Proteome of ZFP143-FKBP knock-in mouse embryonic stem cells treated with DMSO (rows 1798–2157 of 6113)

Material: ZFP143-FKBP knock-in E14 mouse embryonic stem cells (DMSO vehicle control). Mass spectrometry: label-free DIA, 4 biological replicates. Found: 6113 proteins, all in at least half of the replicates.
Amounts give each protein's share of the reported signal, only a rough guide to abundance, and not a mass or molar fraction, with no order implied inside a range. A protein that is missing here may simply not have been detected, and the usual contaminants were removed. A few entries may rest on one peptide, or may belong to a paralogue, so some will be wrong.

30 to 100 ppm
- Aarsd1 Alanyl-tRNA editing protein Aarsd1
- Acaca Acetyl-CoA carboxylase 1
- Acad8 Isobutyryl-CoA dehydrogenase, mitochondrial
- Acot7 Cytosolic acyl coenzyme A thioester hydrolase
- Actr3b/Actr3 Actin-related protein 3B
- Acyp1 Acylphosphatase-1
- Adgre5 Adhesion G protein-coupled receptor E5
- Adsl Adenylosuccinate lyase
- Afg2a ATPase family gene 2 protein homolog A
- Agfg1 Arf-GAP domain and FG repeat-containing protein 1
- Ago2 Protein argonaute-2
- Aip AH receptor-interacting protein
- Aldh16a1 Aldehyde dehydrogenase family 16 member A1
- Aldh1l1 Cytosolic 10-formyltetrahydrofolate dehydrogenase
- Alg13 UDP-N-acetylglucosamine transferase subunit ALG13
- Ankrd13d Ankyrin repeat domain-containing protein 13D
- Anxa4 Annexin A4
- Ap1s1 AP-1 complex subunit sigma-1A
- Ap3b1 AP-3 complex subunit beta-1
- Ap3s1 AP-3 complex subunit sigma-1
- Apaf1 Apoptotic protease-activating factor 1
- Arf5 ADP-ribosylation factor 5
- Arl6ip1 ADP-ribosylation factor-like protein 6-interacting protein 1
- Arpc2 Actin-related protein 2/3 complex subunit 2
- Asah1 Acid ceramidase
- Ash2l Set1/Ash2 histone methyltransferase complex subunit ASH2
- Asph Aspartyl/asparaginyl beta-hydroxylase
- Atp13a1 Endoplasmic reticulum transmembrane helix translocase
- Atp1b1 Sodium/potassium-transporting ATPase subunit beta-1
- Atp2b1 Plasma membrane calcium-transporting ATPase 1
- Atp5mc2/Atp5mc3/Atp5mc1 ATP synthase F(0) complex subunit C2, mitochondrial
- Atp5mg ATP synthase F(0) complex subunit g, mitochondrial
- Atp6v1f V-type proton ATPase subunit F
- Atp6v1h V-type proton ATPase subunit H
- Auh Methylglutaconyl-CoA hydratase, mitochondrial
- Aven Cell death regulator Aven
- Baz2a Bromodomain adjacent to zinc finger domain protein 2A
- Bcl7c/Bcl7b B-cell CLL/lymphoma 7 protein family member C
- Bod1l/Bod1 Biorientation of chromosomes in cell division protein 1-like 1
- Bola1 BolA-like protein 1
- Brap BRCA1-associated protein
- Capg Macrophage-capping protein
- Casp6 Caspase-6
- Cbfb Core-binding factor subunit beta
- Cbl E3 ubiquitin-protein ligase CBL
- Cd2ap CD2-associated protein
- Cdc37l1 Hsp90 co-chaperone Cdc37-like 1
- Cdc42ep4 Cdc42 effector protein 4
- Cdca3 Cell division cycle-associated protein 3
- Cdca5 Sororin
- Cfap20dc Protein CFAP20DC
- Chlsn Cholesin
- Cisd1 CDGSH iron-sulfur domain-containing protein 1
- Cit Citron Rho-interacting kinase
- Ckmt1 Creatine kinase U-type, mitochondrial
- Clasp1 CLIP-associating protein 1
- Clic1 Chloride intracellular channel protein 1
- Clns1a Methylosome subunit pICln
- Clpx ATP-dependent clpX-like chaperone, mitochondrial
- Cmpk1 UMP-CMP kinase
- Cnot9 CCR4-NOT transcription complex subunit 9
- Coa7 Cytochrome c oxidase assembly factor 7
- Cobl Protein cordon-bleu
- Coil Coilin
- Commd8 COMM domain-containing protein 8
- Crlf3 Cytokine receptor-like factor 3
- Csnk2a2 Casein kinase II subunit alpha'
- Ctcf Transcriptional repressor CTCF
- Ctsa Lysosomal protective protein
- Ctsb Cathepsin B
- Cul2 Cullin-2
- Cyc1 Cytochrome c1, heme protein, mitochondrial
- Dag1 Dystroglycan 1
- Dcps m7GpppX diphosphatase
- Dctn1 Dynactin subunit 1
- Dctn3 Dynactin subunit 3
- Dctn6 Dynactin subunit 6
- Ddx10 Probable ATP-dependent RNA helicase DDX10
- Ddx52 Probable ATP-dependent RNA helicase DDX52
- Ddx54 ATP-dependent RNA helicase DDX54
- Ddx6 Probable ATP-dependent RNA helicase DDX6
- Decr1 2,4-dienoyl-CoA reductase [(3E)-enoyl-CoA-producing], mitochondrial
- Deptor DEP domain-containing mTOR-interacting protein
- Derl1 Derlin-1
- Dhtkd1 2-oxoadipate dehydrogenase complex component E1
- Dhx30 ATP-dependent RNA helicase DHX30
- Dhx57/Dhx36 Putative ATP-dependent RNA helicase DHX57
- Dlgap5 Disks large-associated protein 5
- Dmap1 DNA methyltransferase 1-associated protein 1
- Dnaaf5 Dynein axonemal assembly factor 5
- Dnaja3 DnaJ homolog subfamily A member 3, mitochondrial
- Dnajc24 DnaJ homolog subfamily C member 24
- Dnajc9 DnaJ homolog subfamily C member 9
- Dohh Deoxyhypusine hydroxylase
- Dpysl2 Dihydropyrimidinase-related protein 2
- Dpysl4/Crmp1 Dihydropyrimidinase-related protein 4
- Dr1 Protein Dr1
- Drg1 Developmentally-regulated GTP-binding protein 1
- Dynlrb1 Dynein light chain roadblock-type 1
- E2f4 Transcription factor E2F4
- Eci1 Enoyl-CoA delta isomerase 1, mitochondrial
- Ecpas Proteasome adapter and scaffold protein ECM29
- Eefsec Selenocysteine-specific elongation factor
- Eif2ak2 Interferon-induced, double-stranded RNA-activated protein kinase
- Eif2d Eukaryotic translation initiation factor 2D
- Elp4 Elongator complex protein 4
- Emc2 ER membrane protein complex subunit 2
- Emc7 Endoplasmic reticulum membrane protein complex subunit 7
- Eml4 Echinoderm microtubule-associated protein-like 4
- Eno3 Beta-enolase
- Epb41l1 Band 4.1-like protein 1
- Eri1 3'-5' exoribonuclease 1
- Esf1 ESF1 homolog
- Ess2 Splicing factor ESS-2 homolog
- Exosc1 Exosome complex component CSL4
- FAM120A Constitutive coactivator of PPAR-gamma-like protein 1
- Fam162a Protein FAM162A
- Fam32a Protein FAM32A
- Fhl3 Four and a half LIM domains protein 3
- Fiz1 Flt3-interacting zinc finger protein 1
- Fkbp8 Peptidyl-prolyl cis-trans isomerase FKBP8
- G6pdx Glucose-6-phosphate 1-dehydrogenase X
- Gabpa GA-binding protein alpha chain
- Galt Galactose-1-phosphate uridylyltransferase
- Gfer FAD-linked sulfhydryl oxidase ALR
- Gfm1 Elongation factor G, mitochondrial
- Gfm2 Ribosome-releasing factor 2, mitochondrial
- Gfpt1/Gfpt2 Glutamine--fructose-6-phosphate aminotransferase [isomerizing] 1
- Gins1 DNA replication complex GINS protein PSF1
- Glipr2 Golgi-associated plant pathogenesis-related protein 1
- Gnl3l Guanine nucleotide-binding protein-like 3-like protein
- Gsk3b Glycogen synthase kinase-3 beta
- Gstm2 Glutathione S-transferase Mu 2
- Hadh Hydroxyacyl-coenzyme A dehydrogenase, mitochondrial
- Hdac6 Protein deacetylase HDAC6
- Hexim1 Protein HEXIM1
- Hirip3 HIRA-interacting protein 3
- Hnrnph2 Heterogeneous nuclear ribonucleoprotein H2
- Hnrnpll Heterogeneous nuclear ribonucleoprotein L-like
- Homer3 Homer protein homolog 3
- Hspa14 Heat shock 70 kDa protein 14
- Hspa1b/Hspa1a Heat shock 70 kDa protein 1B
- Icam1 Intercellular adhesion molecule 1
- Ift140 Intraflagellar transport protein 140 homolog
- Igbp1 Immunoglobulin-binding protein 1
- Irf2bp2 Interferon regulatory factor 2-binding protein 2
- Isoc1 Isochorismatase domain-containing protein 1
- Iws1 Protein IWS1 homolog
- Kat6b Histone acetyltransferase KAT6B
- Kat7 Histone acetyltransferase KAT7
- Kdm1a Lysine-specific histone demethylase 1A
- Kdm2a Lysine-specific demethylase 2A
- Kdm3a Lysine-specific demethylase 3A
- Kdm5b Lysine-specific demethylase 5B
- Kif4 Chromosome-associated kinesin KIF4
- Kmt2d Histone-lysine N-methyltransferase 2D
- Knl1 Outer kinetochore KNL1 complex subunit KNL1
- Kpna1 Importin subunit alpha-5
- Kras GTPase KRas
- Lamp1 Lysosome-associated membrane glycoprotein 1
- Larp7 La-related protein 7
- Lypla1 Acyl-protein thioesterase 1
- Lypla2 Acyl-protein thioesterase 2
- Map1b Microtubule-associated protein 1B
- Mapk3 Mitogen-activated protein kinase 3
- Mapkapk5 MAP kinase-activated protein kinase 5
- Max Protein max
- Mdc1 Mediator of DNA damage checkpoint protein 1
- Meaf6 Chromatin modification-related protein MEAF6
- Mepce 7SK snRNA methylphosphate capping enzyme
- Mob1b MOB kinase activator 1B
- Mrfap1 MORF4 family-associated protein 1
- Mrpl11 Large ribosomal subunit protein uL11m
- Mrpl18 Large ribosomal subunit protein uL18m
- Mrpl2 Large ribosomal subunit protein uL2m
- Mrpl21 Large ribosomal subunit protein bL21m
- Mrpl23 Large ribosomal subunit protein uL23m
- Mrpl24 Large ribosomal subunit protein uL24m
- Mrpl27 Large ribosomal subunit protein bL27m
- Mrpl46 Large ribosomal subunit protein mL46
- Mtch2 Mitochondrial carrier homolog 2
- Myh11/Myh10/Myh14/… Myosin-11
- Naa35 N-alpha-acetyltransferase 35, NatC auxiliary subunit
- Nacc1 Nucleus accumbens-associated protein 1
- Ncbp1 Nuclear cap-binding protein subunit 1
- Ncbp3 Nuclear cap-binding protein subunit 3
- Nckap1 Nck-associated protein 1
- Ndufa12 NADH dehydrogenase [ubiquinone] 1 alpha subcomplex subunit 12
- Ndufb10 NADH dehydrogenase [ubiquinone] 1 beta subcomplex subunit 10
- Ndufc2 NADH dehydrogenase [ubiquinone] 1 subunit C2
- Ndufs4 NADH dehydrogenase [ubiquinone] iron-sulfur protein 4, mitochondrial
- Ndufs6 NADH dehydrogenase [ubiquinone] iron-sulfur protein 6, mitochondrial
- Ndufs8 NADH dehydrogenase [ubiquinone] iron-sulfur protein 8, mitochondrial
- Nelfe Negative elongation factor E
- Nfu1 NFU1 iron-sulfur cluster scaffold homolog, mitochondrial
- Ngdn Neuroguidin
- Nhsl3 NHS-like protein 3
- Nisch Nischarin
- Nkap NF-kappa-B-activating protein
- Nln Neurolysin, mitochondrial
- Nop53 Ribosome biogenesis protein NOP53
- Ntan1 Protein N-terminal asparagine amidohydrolase
- Nub1 NEDD8 ultimate buster 1
- Nubp1 Cytosolic Fe-S cluster assembly factor NUBP1
- Nucb1 Nucleobindin-1
- Nup210 Nuclear pore membrane glycoprotein 210
- Nusap1 Nucleolar and spindle-associated protein 1
- Nxt1 NTF2-related export protein 1
- Opa1 Dynamin-like GTPase OPA1, mitochondrial
- Oplah 5-oxoprolinase
- Orc1 Origin recognition complex subunit 1
- Paf1 RNA polymerase II-associated factor 1 homolog
- Paip2 Polyadenylate-binding protein-interacting protein 2
- Pam16 Mitochondrial import inner membrane translocase subunit TIM16
- Parp2 Poly [ADP-ribose] polymerase 2
- Pcm1 Pericentriolar material 1 protein
- Pdcd10 Programmed cell death protein 10
- Pdhx Pyruvate dehydrogenase protein X component, mitochondrial
- Pdxk Pyridoxal kinase
- Pfkm/Pfkp ATP-dependent 6-phosphofructokinase, muscle type
- Pgm2 Phosphopentomutase
- Phf6 PHD finger protein 6
- Phldb2 Pleckstrin homology-like domain family B member 2
- Pias4 E3 SUMO-protein ligase PIAS4
- Pir Pirin
- Pitpnb Phosphatidylinositol transfer protein beta isoform
- Plec Plectin
- Plekha2 Pleckstrin homology domain-containing family A member 2
- Pmm2 Phosphomannomutase 2
- Pnisr Arginine/serine-rich protein PNISR
- Pnpt1 Polyribonucleotide nucleotidyltransferase 1, mitochondrial
- Pold2 DNA polymerase delta subunit 2
- Poldip2 Polymerase delta-interacting protein 2
- Polr1a DNA-directed RNA polymerase I subunit RPA1
- Ppcs Phosphopantothenate--cysteine ligase
- Ppig Peptidyl-prolyl cis-trans isomerase G
- Ppp1ca Serine/threonine-protein phosphatase PP1-alpha catalytic subunit
- Ppp1r10 Serine/threonine-protein phosphatase 1 regulatory subunit 10
- Ppp1r12c Protein phosphatase 1 regulatory subunit 12C
- Ppp1r7 Protein phosphatase 1 regulatory subunit 7
- Ppp2r1b Serine/threonine-protein phosphatase 2A 65 kDa regulatory subunit A beta isoform
- Ppp4r3a Serine/threonine-protein phosphatase 4 regulatory subunit 3A
- Ppp6c Serine/threonine-protein phosphatase 6 catalytic subunit
- Praf2 PRA1 family protein 2
- Prkci Protein kinase C iota type
- Prp4k Serine/threonine-protein kinase PRP4 homolog
- Prune2 Protein prune homolog 2
- Psmd14 26S proteasome non-ATPase regulatory subunit 14
- Psmg1 Proteasome assembly chaperone 1
- Ptcd2 Pentatricopeptide repeat-containing protein 2, mitochondrial
- Pus1 Pseudouridylate synthase 1 homolog
- Pwp2 Periodic tryptophan protein 2 homolog
- Pycr1 Pyrroline-5-carboxylate reductase 1, mitochondrial
- Q3U6N9 UPF0488 protein C8orf33 homolog
- Rab5c Ras-related protein Rab-5C
- Rab6a Ras-related protein Rab-6A
- Rad51ap1 RAD51-associated protein 1
- Ralb Ras-related protein Ral-B
- Rap1b Ras-related protein Rap-1b
- Rbm10 RNA-binding protein 10
- Rbm12 RNA-binding protein 12
- Rbm15 RNA-binding protein 15
- Rbm19 Probable RNA-binding protein 19
- Rcor1 REST corepressor 1
- Rgs5 Regulator of G-protein signaling 5
- Rhot1 Mitochondrial Rho GTPase 1
- Ric8a Chaperone Ric-8A
- Ring1/Rnf2 E3 ubiquitin-protein ligase RING1
- Riok3 Serine/threonine-protein kinase RIO3
- Rnaseh2a Ribonuclease H2 subunit A
- Rnf181 E3 ubiquitin-protein ligase RNF181
- Rnf25 E3 ubiquitin-protein ligase RNF25
- Rnf7 RING-box protein 2
- Rpa3 Replication protein A 14 kDa subunit
- Rpap3 RNA polymerase II-associated protein 3
- Rprd1b Regulation of nuclear pre-mRNA domain-containing protein 1B
- Rps19bp1 Active regulator of SIRT1
- Rps6ka1/Rps6ka3 Ribosomal protein S6 kinase alpha-1
- Rrp7a Ribosomal RNA-processing protein 7 homolog A
- Rrp8 Ribosomal RNA-processing protein 8
- Rybp RING1 and YY1-binding protein
- Safb2 Scaffold attachment factor B2
- Sapcd2 Suppressor APC domain-containing protein 2
- Sar1b Small COPII coat GTPase SAR1B
- Scaf8 SR-related and CTD-associated factor 8
- Sec23a Protein transport protein Sec23A
- Sfxn1 Sideroflexin-1
- Sh3glb2 Endophilin-B2
- Sin3a Paired amphipathic helix protein Sin3a
- Slc12a7 Solute carrier family 12 member 7
- Smarcal1 SWI/SNF-related matrix-associated actin-dependent regulator of chromatin subfamily A-like protein 1
- Smc5 Structural maintenance of chromosomes protein 5
- Sms Spermine synthase
- Smyd5 Protein-lysine N-trimethyltransferase SMYD5
- Snf8 Vacuolar-sorting protein SNF8
- Snrnp40 U5 small nuclear ribonucleoprotein 40 kDa protein
- Snrpc U1 small nuclear ribonucleoprotein C
- Sntb2 Beta-2-syntrophin
- Snx18 Sorting nexin-18
- Snx27 Sorting nexin-27
- Spc24 Kinetochore protein Spc24
- Spcs2 Signal peptidase complex subunit 2
- Srp54 Signal recognition particle subunit SRP54
- Srp9 Signal recognition particle 9 kDa protein
- Strn4 Striatin-4
- Suds3 Sin3 histone deacetylase corepressor complex component SDS3
- Sumf2 Inactive C-alpha-formylglycine-generating enzyme 2
- Supt6h Transcription elongation factor SPT6
- Suz12 Polycomb protein Suz12
- Tbc1d15 TBC1 domain family member 15
- Tcea3 Transcription elongation factor A protein 3
- Terf1 Telomeric repeat-binding factor 1
- Tet1 Methylcytosine dioxygenase TET1
- Thyn1 Thymocyte nuclear protein 1
- Tjp1 Tight junction protein 1
- Tma16 Translation machinery-associated protein 16
- Tmem209 Transmembrane protein 209
- Tmsb4x/Tmsb10 Thymosin beta-4
- Tomm40 Mitochondrial import receptor subunit TOM40 homolog
- Tpx2 Targeting protein for Xklp2
- Trappc3 Trafficking protein particle complex subunit 3
- Trim24 Transcription intermediary factor 1-alpha
- Trim33 E3 ubiquitin-protein ligase TRIM33
- Trim71 E3 ubiquitin-protein ligase TRIM71
- Tsc22d1 TSC22 domain family protein 1
- Tsn Translin
- Ttc27 Tetratricopeptide repeat protein 27
- Tut4 Terminal uridylyltransferase 4
- Uaca Uveal autoantigen with coiled-coil domains and ankyrin repeats
- Uba3 NEDD8-activating enzyme E1 catalytic subunit
- Ube2v2 Ubiquitin-conjugating enzyme E2 variant 2
- Ube4b Ubiquitin conjugation factor E4 B
- Ubl7 Ubiquitin-like protein 7
- Ublcp1 Ubiquitin-like domain-containing CTD phosphatase 1
- Ubr4 E3 ubiquitin-protein ligase UBR4
- Ubr7 Putative E3 ubiquitin-protein ligase UBR7
- Ugdh UDP-glucose 6-dehydrogenase
- Use1 Vesicle transport protein USE1
- Utp20 Small subunit processome component 20 homolog
- Vdac3 Non-selective voltage-gated ion channel VDAC3
- Vma12 Vacuolar ATPase assembly protein VMA12
- Vps26a Vacuolar protein sorting-associated protein 26A
- Vps35 Vacuolar protein sorting-associated protein 35
- Vps4a Vacuolar protein sorting-associated protein 4A
- Wapl Wings apart-like protein homolog
- Wdr3 WD repeat-containing protein 3
- Wdr75 WD repeat-containing protein 75
- Wiz Protein Wiz
- Xrcc1 DNA repair protein XRCC1
- Yme1l1 ATP-dependent zinc metalloprotease YME1L1
- Yrdc Threonylcarbamoyl-AMP synthase
- Yy1 Transcriptional repressor protein YY1
- Zc3hc1 Zinc finger C3HC-type protein 1
- Znf219 Zinc finger protein 219
- Znf280c Zinc finger protein 280C
- Znf330 Zinc finger protein 330
- Znf583 Zinc finger protein 583
- Znf622 Cytoplasmic 60S subunit biogenesis factor ZNF622
- Znhit6 Box C/D snoRNA protein 1
- Zwint Outer kinetochore KNL1 complex subunit ZWINT